**Whole-cell proteome of the human HPNE immortalized pancreatic duct cell line (1 to 494 of 4942)**

HPNE is a human pancreatic duct-derived line immortalized with telomerase and often used as a non-cancerous comparison for pancreatic ductal adenocarcinoma lines. Here it was profiled as the normal reference among five pancreatic lines in a study of the cancer-associated mucin MUC13. Cells were lysed whole and digested peptides were measured by label-free data-independent LC-MS.

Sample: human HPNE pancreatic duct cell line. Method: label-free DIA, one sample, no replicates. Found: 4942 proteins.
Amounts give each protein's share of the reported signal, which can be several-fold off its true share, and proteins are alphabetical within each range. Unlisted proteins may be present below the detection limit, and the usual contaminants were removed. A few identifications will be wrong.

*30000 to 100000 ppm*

| gene | description |
| --- | --- |
| ACTB | Actin, cytoplasmic 1 |
| VIM | Vimentin |

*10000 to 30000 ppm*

| symbol | description |
| --- | --- |
| ACTA2 | Actin, aortic smooth muscle |
| EEF1A1 | Elongation factor 1-alpha 1 |
| EEF2 | Elongation factor 2 |
| FLNA | Filamin-A |
| GAPDH | Glyceraldehyde-3-phosphate dehydrogenase |
| HSP90AA1 | Heat shock protein HSP 90-alpha |
| HSPA8 | Heat shock cognate 71 kDa protein |
| MYH9 | Myosin-9 |
| PKM | Pyruvate kinase PKM |
| TUBA1C | Tubulin alpha-1C chain |

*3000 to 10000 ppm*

| gene name | description |
| --- | --- |
| ACTN1 | Alpha-actinin-1 |
| ACTN4 | Alpha-actinin-4 |
| AHNAK | Neuroblast differentiation-associated protein AHNAK |
| ALDOA | Fructose-bisphosphate aldolase A |
| ANXA1 | Annexin A1 |
| ANXA2 | Annexin A2 |
| CALR | Calreticulin |
| CLTC | Clathrin heavy chain 1 |
| ENO1 | Alpha-enolase |
| FLNB | Filamin-B |
| FLNC | Filamin-C |
| H2AX | Histone H2AX |
| H2BC12L | Histone H2B type F-S |
| H4C1 | Histone H4 |
| HNRNPA2B1 | Heterogeneous nuclear ribonucleoproteins A2/B1 |
| HSP90AB1 | Heat shock protein HSP 90-beta |
| HSP90B1 | Endoplasmin |
| HSPA5 | Endoplasmic reticulum chaperone BiP |
| HSPD1 | 60 kDa heat shock protein, mitochondrial |
| LDHA | L-lactate dehydrogenase A chain |
| LDHB | L-lactate dehydrogenase B chain |
| LGALS1 | Galectin-1 |
| LMNA | Prelamin-A/C |
| NPM1 | Nucleophosmin |
| P4HB | Protein disulfide-isomerase |
| PGK1 | Phosphoglycerate kinase 1 |
| PLEC | Plectin |
| PPIA | Peptidyl-prolyl cis-trans isomerase A |
| PRDX1 | Peroxiredoxin-1 |
| RPS27A | Ubiquitin-ribosomal protein eS31 fusion protein |
| RPS3 | Small ribosomal subunit protein uS3 |
| RPS3A | Small ribosomal subunit protein eS1 |
| TPI1 | Triosephosphate isomerase |
| TUBB4B | Tubulin beta-4B chain |
| YWHAE | 14-3-3 protein epsilon |

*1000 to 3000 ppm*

| gene name | protein |
| --- | --- |
| ACLY | ATP-citrate synthase |
| AHNAK2 | Protein AHNAK2 |
| ANXA5 | Annexin A5 |
| ANXA6 | Annexin A6 |
| ATP5F1A | ATP synthase F(1) complex subunit alpha, mitochondrial |
| ATP5F1B | ATP synthase F(1) complex subunit beta, mitochondrial |
| CALM1 | Calmodulin-1 |
| CALU | Calumenin |
| CANX | Calnexin |
| CAP1 | Adenylyl cyclase-associated protein 1 |
| CCT2 | T-complex protein 1 subunit beta |
| CCT3 | T-complex protein 1 subunit gamma |
| CCT4 | T-complex protein 1 subunit delta |
| CCT5 | T-complex protein 1 subunit epsilon |
| CCT6A | T-complex protein 1 subunit zeta |
| CCT7 | T-complex protein 1 subunit eta |
| CCT8 | T-complex protein 1 subunit theta |
| CFL1 | Cofilin-1 |
| CFL2 | Cofilin-2 |
| CKAP4 | Cytoskeleton-associated protein 4 |
| CLIC1 | Chloride intracellular channel protein 1 |
| COL1A1 | Collagen alpha-1(I) chain |
| DHX9 | ATP-dependent RNA helicase A |
| DPP4 | Dipeptidyl peptidase 4 |
| DYNC1H1 | Cytoplasmic dynein 1 heavy chain 1 |
| EEF1D | Elongation factor 1-delta |
| EEF1G | Elongation factor 1-gamma |
| EIF4A1 | Eukaryotic initiation factor 4A-I |
| EIF4A2 | Eukaryotic initiation factor 4A-II |
| EIF5A | Eukaryotic translation initiation factor 5A-1 |
| EZR | Ezrin |
| FASN | Fatty acid synthase |
| GANAB | Neutral alpha-glucosidase AB |
| H3C1 | Histone H3.1 |
| HNRNPA1 | Heterogeneous nuclear ribonucleoprotein A1 |
| HNRNPC | Heterogeneous nuclear ribonucleoproteins C1/C2 |
| HNRNPD | Heterogeneous nuclear ribonucleoprotein D0 |
| HNRNPH1 | Heterogeneous nuclear ribonucleoprotein H |
| HNRNPK | Heterogeneous nuclear ribonucleoprotein K |
| HNRNPL | Heterogeneous nuclear ribonucleoprotein L |
| HNRNPM | Heterogeneous nuclear ribonucleoprotein M |
| HNRNPU | Heterogeneous nuclear ribonucleoprotein U |
| HSPA4 | Heat shock 70 kDa protein 4 |
| HSPA9 | Stress-70 protein, mitochondrial |
| HSPB1 | Heat shock protein beta-1 |
| HSPE1 | 10 kDa heat shock protein, mitochondrial |
| ITGB1 | Integrin beta-1 |
| KRT7 | Keratin, type II cytoskeletal 7 |
| KRT8 | Keratin, type II cytoskeletal 8 |
| LCP1 | Plastin-2 |
| MDH2 | Malate dehydrogenase, mitochondrial |
| MSN | Moesin |
| MYL6 | Myosin light polypeptide 6 |
| MYL9 | Myosin regulatory light polypeptide 9 |
| NCL | Nucleolin |
| NME2 | Nucleoside diphosphate kinase B |
| NONO | Non-POU domain-containing octamer-binding protein |
| PABPC1 | Polyadenylate-binding protein 1 |
| PCBP1 | Poly(rC)-binding protein 1 |
| PDIA3 | Protein disulfide-isomerase A3 |
| PDIA4 | Protein disulfide-isomerase A4 |
| PFKP | ATP-dependent 6-phosphofructokinase, platelet type |
| PFN1 | Profilin-1 |
| PGAM1 | Phosphoglycerate mutase 1 |
| PHB2 | Prohibitin-2 |
| PLS3 | Plastin-3 |
| PPIB | Peptidyl-prolyl cis-trans isomerase B |
| PRKDC | DNA-dependent protein kinase catalytic subunit |
| RACK1 | Small ribosomal subunit protein RACK1 |
| RAN | GTP-binding nuclear protein Ran |
| RPL10A | Large ribosomal subunit protein uL1 |
| RPL12 | Large ribosomal subunit protein uL11 |
| RPL13 | Large ribosomal subunit protein eL13 |
| RPL17 | Large ribosomal subunit protein uL22 |
| RPL18A | Large ribosomal subunit protein eL20 |
| RPL27 | Large ribosomal subunit protein eL27 |
| RPL3 | Large ribosomal subunit protein uL3 |
| RPL4 | Large ribosomal subunit protein uL4 |
| RPL5 | Large ribosomal subunit protein uL18 |
| RPL6 | Large ribosomal subunit protein eL6 |
| RPL7 | Large ribosomal subunit protein uL30 |
| RPL7A | Large ribosomal subunit protein eL8 |
| RPL8 | Large ribosomal subunit protein uL2 |
| RPLP0 | Large ribosomal subunit protein uL10 |
| RPLP2 | Large ribosomal subunit protein P2 |
| RPN1 | Dolichyl-diphosphooligosaccharide--protein glycosyltransferase subunit 1 |
| RPS11 | Small ribosomal subunit protein uS17 |
| RPS12 | Small ribosomal subunit protein eS12 |
| RPS13 | Small ribosomal subunit protein uS15 |
| RPS15A | Small ribosomal subunit protein uS8 |
| RPS16 | Small ribosomal subunit protein uS9 |
| RPS18 | Small ribosomal subunit protein uS13 |
| RPS19 | Small ribosomal subunit protein eS19 |
| RPS2 | Small ribosomal subunit protein uS5 |
| RPS20 | Small ribosomal subunit protein uS10 |
| RPS4X | Small ribosomal subunit protein eS4, X isoform |
| RPS8 | Small ribosomal subunit protein eS8 |
| RPS9 | Small ribosomal subunit protein uS4 |
| RPSA | Small ribosomal subunit protein uS2 |
| SERBP1 | SERPINE1 mRNA-binding protein 1 |
| SERPINH1 | Serpin H1 |
| SFPQ | Splicing factor, proline- and glutamine-rich |
| SLC25A6 | ADP/ATP translocase 3 |
| SPTAN1 | Spectrin alpha chain, non-erythrocytic 1 |
| SPTBN1 | Spectrin beta chain, non-erythrocytic 1 |
| STIP1 | Stress-induced-phosphoprotein 1 |
| SYNCRIP | Heterogeneous nuclear ribonucleoprotein Q |
| TAGLN | Transgelin |
| TAGLN2 | Transgelin-2 |
| TALDO1 | Transaldolase |
| TCP1 | T-complex protein 1 subunit alpha |
| TKT | Transketolase |
| TLN1 | Talin-1 |
| TPM1 | Tropomyosin alpha-1 chain |
| TPM4 | Tropomyosin alpha-4 chain |
| TUBA4A | Tubulin alpha-4A chain |
| TUBB | Tubulin beta chain |
| TXN | Thioredoxin |
| VCL | Vinculin |
| VCP | Transitional endoplasmic reticulum ATPase |
| VDAC1 | Non-selective voltage-gated ion channel VDAC1 |
| WDR1 | WD repeat-containing protein 1 |
| XRCC5 | X-ray repair cross-complementing protein 5 |
| XRCC6 | X-ray repair cross-complementing protein 6 |
| YWHAG | 14-3-3 protein gamma |
| YWHAQ | 14-3-3 protein theta |
| YWHAZ | 14-3-3 protein zeta/delta |

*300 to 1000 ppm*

| gene | protein name |
| --- | --- |
| AARS1 | Alanine--tRNA ligase, cytoplasmic |
| ACTBL2 | Beta-actin-like protein 2 |
| ACTR2 | Actin-related protein 2 |
| ACTR3 | Actin-related protein 3 |
| AHCY | Adenosylhomocysteinase |
| AHSA1 | Activator of 90 kDa heat shock protein ATPase homolog 1 |
| AKAP12 | A-kinase anchor protein 12 |
| AKR1B1 | Aldo-keto reductase family 1 member B1 |
| ALDH18A1 | Delta-1-pyrroline-5-carboxylate synthase |
| ALYREF | THO complex subunit 4 |
| ANP32A | Acidic leucine-rich nuclear phosphoprotein 32 family member A |
| ANPEP | Aminopeptidase N |
| ANXA4 | Annexin A4 |
| AP2B1 | AP-2 complex subunit beta |
| ARCN1 | Coatomer subunit delta |
| ARHGDIA | Rho GDP-dissociation inhibitor 1 |
| ARPC1B | Actin-related protein 2/3 complex subunit 1B |
| ARPC2 | Actin-related protein 2/3 complex subunit 2 |
| ARPC4 | Actin-related protein 2/3 complex subunit 4 |
| ASPH | Aspartyl/asparaginyl beta-hydroxylase |
| ATIC | Bifunctional purine biosynthesis protein ATIC |
| ATP1A1 | Sodium/potassium-transporting ATPase subunit alpha-1 |
| ATP2A2 | Sarcoplasmic/endoplasmic reticulum calcium ATPase 2 |
| ATP5F1C | ATP synthase F(1) complex subunit gamma, mitochondrial |
| ATP5PB | ATP synthase peripheral stalk subunit b, mitochondrial |
| B2M | Beta-2-microglobulin |
| C1QBP | Complement component 1 Q subcomponent-binding protein, mitochondrial |
| CAD | Multifunctional protein CAD |
| CALD1 | Caldesmon |
| CAND1 | Cullin-associated NEDD8-dissociated protein 1 |
| CAPN2 | Calpain-2 catalytic subunit |
| CAPRIN1 | Caprin-1 |
| CAPZA1 | F-actin-capping protein subunit alpha-1 |
| CAPZB | F-actin-capping protein subunit beta |
| CAVIN1 | Caveolae-associated protein 1 |
| CBR1 | Carbonyl reductase [NADPH] 1 |
| CD44 | CD44 antigen |
| CLIC4 | Chloride intracellular channel protein 4 |
| CLTA | Clathrin light chain A |
| COPA | Coatomer subunit alpha |
| COPB1 | Coatomer subunit beta |
| COPB2 | Coatomer subunit beta' |
| COPG1 | Coatomer subunit gamma-1 |
| CORO1C | Coronin-1C |
| CS | Citrate synthase, mitochondrial |
| CSDE1 | Cold shock domain-containing protein E1 |
| CSE1L | Exportin-2 |
| CSRP1 | Cysteine and glycine-rich protein 1 |
| CTNNA1 | Catenin alpha-1 |
| CTPS1 | CTP synthase 1 |
| CTSD | Cathepsin D |
| CTTN | Src substrate cortactin |
| CYB5R3 | NADH-cytochrome b5 reductase 3 |
| DARS1 | Aspartate--tRNA ligase, cytoplasmic |
| DBN1 | Drebrin |
| DDB1 | DNA damage-binding protein 1 |
| DDOST | Dolichyl-diphosphooligosaccharide--protein glycosyltransferase 48 kDa subunit |
| DDX1 | ATP-dependent RNA helicase DDX1 |
| DDX17 | Probable ATP-dependent RNA helicase DDX17 |
| DDX21 | Nucleolar RNA helicase 2 |
| DDX39B | Spliceosome RNA helicase DDX39B |
| DDX3X | ATP-dependent RNA helicase DDX3X |
| DDX5 | Probable ATP-dependent RNA helicase DDX5 |
| DHX15 | ATP-dependent RNA helicase DHX15 |
| DPYSL2 | Dihydropyrimidinase-related protein 2 |
| DSTN | Destrin |
| DYNLL2 | Dynein light chain 2, cytoplasmic |
| EEF1B2 | Elongation factor 1-beta |
| EFTUD2 | 116 kDa U5 small nuclear ribonucleoprotein component |
| EIF2S3 | Eukaryotic translation initiation factor 2 subunit 3 |
| EIF3A | Eukaryotic translation initiation factor 3 subunit A |
| EIF3B | Eukaryotic translation initiation factor 3 subunit B |
| EIF3C | Eukaryotic translation initiation factor 3 subunit C |
| EIF3I | Eukaryotic translation initiation factor 3 subunit I |
| EIF3L | Eukaryotic translation initiation factor 3 subunit L |
| EIF4A3 | Eukaryotic initiation factor 4A-III |
| EIF4G1 | Eukaryotic translation initiation factor 4 gamma 1 |
| EIF4H | Eukaryotic translation initiation factor 4H |
| EPRS1 | Bifunctional glutamate/proline--tRNA ligase |
| ERO1A | ERO1-like protein alpha |
| ETF1 | Eukaryotic peptide chain release factor subunit 1 |
| FKBP10 | Peptidyl-prolyl cis-trans isomerase FKBP10 |
| FKBP4 | Peptidyl-prolyl cis-trans isomerase FKBP4 |
| FSCN1 | Fascin |
| FUBP1 | Far upstream element-binding protein 1 |
| G3BP1 | Ras GTPase-activating protein-binding protein 1 |
| G6PD | Glucose-6-phosphate 1-dehydrogenase |
| GARS1 | Glycine--tRNA ligase |
| GART | Trifunctional purine biosynthetic protein adenosine-3 |
| GCN1 | Stalled ribosome sensor GCN1 |
| GDI2 | Rab GDP dissociation inhibitor beta |
| GLO1 | Lactoylglutathione lyase |
| GNAI2 | Guanine nucleotide-binding protein G(i) subunit alpha-2 |
| GNB1 | Guanine nucleotide-binding protein G(I)/G(S)/G(T) subunit beta-1 |
| GNPNAT1 | Glucosamine 6-phosphate N-acetyltransferase |
| GOT2 | Aspartate aminotransferase, mitochondrial |
| GPI | Glucose-6-phosphate isomerase |
| GSTO1 | Glutathione S-transferase omega-1 |
| GSTP1 | Glutathione S-transferase P |
| H1-4 | Histone H1.4 |
| H1-5 | Histone H1.5 |
| H2AC18 | Histone H2A type 2-A |
| H2BC26 | Histone H2B type 3-B |
| H3-7 | Histone H3-7 |
| HADHA | Trifunctional enzyme subunit alpha, mitochondrial |
| HARS1 | Histidine--tRNA ligase, cytoplasmic |
| HDGF | Hepatoma-derived growth factor |
| HDLBP | Vigilin |
| HK1 | Hexokinase-1 |
| HMGB1 | High mobility group protein B1 |
| HNRNPA0 | Heterogeneous nuclear ribonucleoprotein A0 |
| HNRNPA3 | Heterogeneous nuclear ribonucleoprotein A3 |
| HNRNPDL | Heterogeneous nuclear ribonucleoprotein D-like |
| HNRNPF | Heterogeneous nuclear ribonucleoprotein F |
| HNRNPR | Heterogeneous nuclear ribonucleoprotein R |
| HSPA1B | Heat shock 70 kDa protein 1B |
| HSPH1 | Heat shock protein 105 kDa |
| HYOU1 | Hypoxia up-regulated protein 1 |
| IARS1 | Isoleucine--tRNA ligase, cytoplasmic |
| ILF3 | Interleukin enhancer-binding factor 3 |
| IMMT | MICOS complex subunit MIC60 |
| IMPDH2 | Inosine-5'-monophosphate dehydrogenase 2 |
| IPO5 | Importin-5 |
| IPO7 | Importin-7 |
| IQGAP1 | Ras GTPase-activating-like protein IQGAP1 |
| ISG15 | Ubiquitin-like protein ISG15 |
| KARS1 | Lysine--tRNA ligase |
| KHDRBS1 | KH domain-containing, RNA-binding, signal transduction-associated protein 1 |
| KHSRP | Far upstream element-binding protein 2 |
| KIF5B | Kinesin-1 heavy chain |
| KPNB1 | Importin subunit beta-1 |
| KRT19 | Keratin, type I cytoskeletal 19 |
| KTN1 | Kinectin |
| LAP3 | Cytosol aminopeptidase |
| LASP1 | LIM and SH3 domain protein 1 |
| LIMA1 | LIM domain and actin-binding protein 1 |
| LIMS1 | LIM and senescent cell antigen-like-containing domain protein 1 |
| LMAN1 | Protein ERGIC-53 |
| LMNB1 | Lamin-B1 |
| LMNB2 | Lamin-B2 |
| LRPPRC | Leucine-rich PPR motif-containing protein, mitochondrial |
| LRRC59 | Leucine-rich repeat-containing protein 59 |
| LTA4H | Leukotriene A-4 hydrolase |
| MAP1B | Microtubule-associated protein 1B |
| MAP4 | Microtubule-associated protein 4 |
| MAPRE1 | Microtubule-associated protein RP/EB family member 1 |
| MARCKS | Myristoylated alanine-rich C-kinase substrate |
| MAT2A | S-adenosylmethionine synthase isoform type-2 |
| MATR3 | Matrin-3 |
| MDH1 | Malate dehydrogenase, cytoplasmic |
| MIF | Macrophage migration inhibitory factor |
| MTHFD1 | C-1-tetrahydrofolate synthase, cytoplasmic |
| MVP | Major vault protein |
| MYL12B | Myosin regulatory light chain 12B |
| MYOF | Myoferlin |
| NACA | Nascent polypeptide-associated complex subunit alpha, muscle-specific form |
| NARS1 | Asparagine--tRNA ligase, cytoplasmic |
| NASP | Nuclear autoantigenic sperm protein |
| NME1 | Nucleoside diphosphate kinase A |
| NPEPPS | Puromycin-sensitive aminopeptidase |
| NQO1 | NAD(P)H dehydrogenase [quinone] 1 |
| NSF | Vesicle-fusing ATPase |
| NUDC | Nuclear migration protein nudC |
| NUMA1 | Nuclear mitotic apparatus protein 1 |
| P4HA2 | Prolyl 4-hydroxylase subunit alpha-2 |
| PA2G4 | Proliferation-associated protein 2G4 |
| PAICS | Bifunctional phosphoribosylaminoimidazole carboxylase/phosphoribosylaminoimidazole succinocarboxamide synthetase |
| PARK7 | Parkinson disease protein 7 |
| PARP1 | Poly [ADP-ribose] polymerase 1 |
| PCNA | Proliferating cell nuclear antigen |
| PDCD6IP | Programmed cell death 6-interacting protein |
| PDIA6 | Protein disulfide-isomerase A6 |
| PDLIM7 | PDZ and LIM domain protein 7 |
| PEBP1 | Phosphatidylethanolamine-binding protein 1 |
| PGD | 6-phosphogluconate dehydrogenase, decarboxylating |
| PHB1 | Prohibitin 1 |
| PLIN3 | Perilipin-3 |
| PNP | Purine nucleoside phosphorylase |
| PPA1 | Inorganic pyrophosphatase |
| PPP1CA | Serine/threonine-protein phosphatase PP1-alpha catalytic subunit |
| PPP2R1A | Serine/threonine-protein phosphatase 2A 65 kDa regulatory subunit A alpha isoform |
| PRDX3 | Thioredoxin-dependent peroxide reductase, mitochondrial |
| PRDX6 | Peroxiredoxin-6 |
| PRKCSH | Glucosidase 2 subunit beta |
| PRPF19 | Pre-mRNA-processing factor 19 |
| PRPF8 | Pre-mRNA-processing-splicing factor 8 |
| PRPS2 | Ribose-phosphate pyrophosphokinase 2 |
| PSMA1 | Proteasome subunit alpha type-1 |
| PSMA3 | Proteasome subunit alpha type-3 |
| PSMA5 | Proteasome subunit alpha type-5 |
| PSMA6 | Proteasome subunit alpha type-6 |
| PSMA7 | Proteasome subunit alpha type-7 |
| PSMB1 | Proteasome subunit beta type-1 |
| PSMB5 | Proteasome subunit beta type-5 |
| PSMC2 | 26S proteasome regulatory subunit 7 |
| PSMC5 | 26S proteasome regulatory subunit 8 |
| PSMD1 | 26S proteasome non-ATPase regulatory subunit 1 |
| PSMD11 | 26S proteasome non-ATPase regulatory subunit 11 |
| PSMD13 | 26S proteasome non-ATPase regulatory subunit 13 |
| PSMD2 | 26S proteasome non-ATPase regulatory subunit 2 |
| PSMD3 | 26S proteasome non-ATPase regulatory subunit 3 |
| PSMD6 | 26S proteasome non-ATPase regulatory subunit 6 |
| PSME1 | Proteasome activator complex subunit 1 |
| PSME3 | Proteasome activator complex subunit 3 |
| PTBP1 | Polypyrimidine tract-binding protein 1 |
| PTGES3 | Prostaglandin E synthase 3 |
| PTMA | Prothymosin alpha |
| QARS1 | Glutamine--tRNA ligase |
| RAB11B | Ras-related protein Rab-11B |
| RAB14 | Ras-related protein Rab-14 |
| RAB1A | Ras-related protein Rab-1A |
| RAB2A | Ras-related protein Rab-2A |
| RAB5C | Ras-related protein Rab-5C |
| RAB7A | Ras-related protein Rab-7a |
| RANBP1 | Ran-specific GTPase-activating protein |
| RANBP2 | E3 SUMO-protein ligase RanBP2 |
| RARS1 | Arginine--tRNA ligase, cytoplasmic |
| RBBP7 | Histone-binding protein RBBP7 |
| RBMX | RNA-binding motif protein, X chromosome |
| RCN1 | Reticulocalbin-1 |
| RECQL | ATP-dependent DNA helicase Q1 |
| RHOA | Transforming protein RhoA |
| RPL10 | Large ribosomal subunit protein uL16 |
| RPL11 | Large ribosomal subunit protein uL5 |
| RPL13A | Large ribosomal subunit protein uL13 |
| RPL14 | Large ribosomal subunit protein eL14 |
| RPL15 | Large ribosomal subunit protein eL15 |
| RPL18 | Large ribosomal subunit protein eL18 |
| RPL19 | Large ribosomal subunit protein eL19 |
| RPL21 | Large ribosomal subunit protein eL21 |
| RPL22 | Large ribosomal subunit protein eL22 |
| RPL23 | Large ribosomal subunit protein uL14 |
| RPL23A | Large ribosomal subunit protein uL23 |
| RPL24 | Large ribosomal subunit protein eL24 |
| RPL26 | Large ribosomal subunit protein uL24 |
| RPL27A | Large ribosomal subunit protein uL15 |
| RPL28 | Large ribosomal subunit protein eL28 |
| RPL30 | Large ribosomal subunit protein eL30 |
| RPL31 | Large ribosomal subunit protein eL31 |
| RPL32 | Large ribosomal subunit protein eL32 |
| RPL34 | Large ribosomal subunit protein eL34 |
| RPL35A | Large ribosomal subunit protein eL33 |
| RPL36 | Large ribosomal subunit protein eL36 |
| RPL36A | Large ribosomal subunit protein eL42 |
| RPL9 | Large ribosomal subunit protein uL6 |
| RPN2 | Dolichyl-diphosphooligosaccharide--protein glycosyltransferase subunit 2 |
| RPS10 | Small ribosomal subunit protein eS10 |
| RPS14 | Small ribosomal subunit protein uS11 |
| RPS17 | Small ribosomal subunit protein eS17 |
| RPS21 | Small ribosomal subunit protein eS21 |
| RPS23 | Small ribosomal subunit protein uS12 |
| RPS24 | Small ribosomal subunit protein eS24 |
| RPS25 | Small ribosomal subunit protein eS25 |
| RPS27 | Small ribosomal subunit protein eS27 |
| RPS28 | Small ribosomal subunit protein eS28 |
| RPS5 | Small ribosomal subunit protein uS7 |
| RPS6 | Small ribosomal subunit protein eS6 |
| RPS7 | Small ribosomal subunit protein eS7 |
| RRBP1 | Ribosome-binding protein 1 |
| RTN4 | Reticulon-4 |
| RUVBL2 | RuvB-like 2 |
| S100A11 | Protein S100-A11 |
| S100A6 | Protein S100-A6 |
| SART1 | U4/U6.U5 tri-snRNP-associated protein 1 |
| SEC22B | Vesicle-trafficking protein SEC22b |
| SEC31A | Protein transport protein Sec31A |
| SEPTIN2 | Septin-2 |
| SEPTIN7 | Septin-7 |
| SET | Protein SET |
| SF3B1 | Splicing factor 3B subunit 1 |
| SF3B2 | Splicing factor 3B subunit 2 |
| SF3B3 | Splicing factor 3B subunit 3 |
| SHMT2 | Serine hydroxymethyltransferase, mitochondrial |
| SLC25A3 | Solute carrier family 25 member 3 |
| SLC2A1 | Solute carrier family 2, facilitated glucose transporter member 1 |
| SMS | Spermine synthase |
| SND1 | Staphylococcal nuclease domain-containing protein 1 |
| SNRNP200 | U5 small nuclear ribonucleoprotein 200 kDa helicase |
| SNRPB | Small nuclear ribonucleoprotein-associated proteins B and B' |
| SNRPD2 | Small nuclear ribonucleoprotein Sm D2 |
| SOD1 | Superoxide dismutase [Cu-Zn] |
| SOD2 | Superoxide dismutase [Mn], mitochondrial |
| SP100 | Nuclear autoantigen Sp-100 |
| SRI | Sorcin |
| SRSF1 | Serine/arginine-rich splicing factor 1 |
| SRSF7 | Serine/arginine-rich splicing factor 7 |
| SSB | Lupus La protein |
| ST13 | Hsc70-interacting protein |
| STAT1 | Signal transducer and activator of transcription 1-alpha/beta |
| STMN1 | Stathmin |
| STRAP | Serine-threonine kinase receptor-associated protein |
| SUPT16H | FACT complex subunit SPT16 |
| TAF15 | TATA-binding protein-associated factor 2N |
| TARS1 | Threonine--tRNA ligase 1, cytoplasmic |
| TFRC | Transferrin receptor protein 1 |
| TMSB10 | Thymosin beta-10 |
| TMSB4X | Thymosin beta-4 |
| TPM2 | Tropomyosin beta chain |
| TPR | Nucleoprotein TPR |
| TPT1 | Translationally-controlled tumor protein |
| TRIM28 | Transcription intermediary factor 1-beta |
| TRIM4 | E3 ubiquitin-protein ligase TRIM4 |
| TUBB3 | Tubulin beta-3 chain |
| TUBB6 | Tubulin beta-6 chain |
| TUFM | Elongation factor Tu, mitochondrial |
| TXNDC5 | Thioredoxin domain-containing protein 5 |
| TXNRD1 | Thioredoxin reductase 1, cytoplasmic |
| U2AF2 | Splicing factor U2AF 65 kDa subunit |
| UBA1 | Ubiquitin-like modifier-activating enzyme 1 |
| UBE2N | Ubiquitin-conjugating enzyme E2 N |
| UCHL1 | Ubiquitin carboxyl-terminal hydrolase isozyme L1 |
| UGGT1 | UDP-glucose:glycoprotein glucosyltransferase 1 |
| VARS1 | Valine--tRNA ligase |
| VDAC2 | Non-selective voltage-gated ion channel VDAC2 |
| XPO1 | Exportin-1 |
| YARS1 | Tyrosine--tRNA ligase, cytoplasmic |
| YBX1 | Y-box-binding protein 1 |
| YWHAB | 14-3-3 protein beta/alpha |
| YWHAH | 14-3-3 protein eta |
| ZYX | Zyxin |

Vimentin is the most abundant protein, ahead of cytoplasmic actin and myosin-9, and filamins and alpha-actinins are also abundant. Keratins 8, 18 and 19 are not among the most abundant proteins, so this line looks mesenchymal-like rather than like a classic ductal epithelium.